## 3a ORF3a protein, Severe acute respiratory syndrome coronavirus 2

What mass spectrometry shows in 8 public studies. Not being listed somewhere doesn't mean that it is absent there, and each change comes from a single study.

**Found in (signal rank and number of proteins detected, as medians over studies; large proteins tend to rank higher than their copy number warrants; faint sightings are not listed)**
• Vero E6 cells (Chlorocebus sabaeus with Severe acute respiratory syndrome coronavirus 2)  rank 530 of 5300 (2 studies, 450 to 620)
• Calu-3 cells (Homo sapiens with Severe acute respiratory syndrome coronavirus 2)  rank 1900 of 7400 (2 studies, 150 to 3700)
• A549-ACE2 cells (Homo sapiens with Severe acute respiratory syndrome coronavirus 2)  rank 1700 of 5700 (3 studies, 1400 to 1900)
• 293T cells (Homo sapiens with Severe acute respiratory syndrome coronavirus 2)  rank 4200 of 7600 (1 study)
• A549 cells (Homo sapiens with Severe acute respiratory syndrome coronavirus 2)  rank 4200 of 7500 (1 study)
• Huh7 cells (Homo sapiens with Severe acute respiratory syndrome coronavirus 2)  rank 4900 of 7600 (1 study)

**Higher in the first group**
• human 293T cells; SARS-CoV-2 infection (24 h) vs mock: 3.4-fold (n=3)
• human A549-ACE2 cells; SARS-CoV-2 infection (6 h) vs mock: quantified only in SARS-CoV-2 6 h (n=4)
• human A549-ACE2 cells; SARS-CoV-2 infection (24 h) vs mock: quantified only in SARS-CoV-2 24 h (n=4)
• human A549-ACE2 cells; SARS-CoV-2 infection (24 h) vs uninfected: 16-fold (n=2)
• human stem cell-derived lung alveolar type II epithelial cells; wild-type SARS-CoV-2 infection (48 h) vs uninfected: 30-fold (n=3)
• human Caco-2 cells; SARS-CoV-2 infection (24 h) vs mock: 4-fold (n=3)
• human Calu-3 cells; SARS-CoV-2 infection (24 h) vs mock: 38-fold (n=3)
• human Huh7 cells; SARS-CoV-2 infection (24 h) vs mock: 1.7-fold (n=3)
• Vero E6 African green monkey kidney cells; SARS-CoV-2 infection (24 h) vs mock: 52-fold (n=3)

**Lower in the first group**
• human A549-ACE2 cells; DZNep vs vehicle, SARS-CoV-2 infected: 1.8-fold (n=4)
• human stem cell-derived lung alveolar type II epithelial cells; nsp15 H235A EndoU mutant vs wild-type SARS-CoV-2 (72 h): 3.4-fold (n=3)
• human stem cell-derived lung alveolar type II epithelial cells; nsp15 K290A EndoU mutant vs wild-type SARS-CoV-2 (72 h): 2.7-fold (n=3)

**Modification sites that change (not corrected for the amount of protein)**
• K16 ubiquitination (GlyGly-Lys) (P0DTC3): human A549-ACE2 cells; SARS-CoV-2 infection (24 h) vs mock: quantified only in SARS-CoV-2 24 h (n=4)
• K21 ubiquitination (GlyGly-Lys) (P0DTC3): human A549-ACE2 cells; SARS-CoV-2 infection (24 h) vs mock: quantified only in SARS-CoV-2 24 h (n=4)